## 2',4'-Dihydroxyacetophenone

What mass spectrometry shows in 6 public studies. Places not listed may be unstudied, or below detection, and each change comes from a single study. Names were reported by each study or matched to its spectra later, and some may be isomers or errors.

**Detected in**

blood plasma (Capra hircus) [1 study]
pancreas (Homo sapiens) [1 study]
blood serum (Homo sapiens) [1 study]
urine (Homo sapiens) [1 study]
amniotic fluid (Homo sapiens) [1 study]
kidney cortex (Mus musculus) [1 study]

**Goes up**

urine of patients with lung cancer; last week before death vs more than 12 weeks before death: 1.6-fold (n=26)